TTC22 (Tetratricopeptide repeat protein 22), Homo sapiens

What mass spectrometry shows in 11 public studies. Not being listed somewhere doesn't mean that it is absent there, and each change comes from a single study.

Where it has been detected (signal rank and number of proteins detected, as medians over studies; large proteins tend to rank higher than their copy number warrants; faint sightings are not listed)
* esophagus [no. 1500 of 4100 (2 studies, 1000 to 2000)]
* skin organoid epidermis [no. 3100 of 7100 (1 study)]
* jejunal mucosa [no. 3000 of 6400 (1 study)]
* jejunal enterocytes [no. 3300 of 6200 (1 study)]
* organotypic epidermis [no. 3800 of 6700 (1 study)]
* ovarian tumor [no. 3900 of 6400 (1 study)]
* colon organoids [no. 4700 of 6800 (1 study)]
* transplanted colon organoids [no. 4700 of 6700 (1 study)]

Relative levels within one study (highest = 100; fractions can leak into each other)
* HCC70 cells 100, HCC1937 cells 31, HCC1187 cells 18, HCC1569 cells 16, down to HCC1954 cells 11
* HCC1937 cells 100, HCC2157 cells 73, MDA-MB-468 cells 58, HCC1599 cells 44, down to BT-549 cells 24

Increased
* gefitinib (48 h) vs untreated, both with control siRNA — human A431 epidermoid carcinoma cells — 1.4-fold (n=3)

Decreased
* active eosinophilic esophagitis vs controls without active disease — esophageal biopsies from people — 3.2-fold (n=15)
* squamous cell carcinoma vs adenocarcinoma — early-stage non-small cell lung cancer tumours — 1.4-fold (n=32)
* large cell carcinoma vs adenocarcinoma — early-stage non-small cell lung cancer tumours — 1.5-fold (n=22)
* large cell neuroendocrine carcinoma vs adenocarcinoma — early-stage non-small cell lung cancer tumours — 2.4-fold (n=10)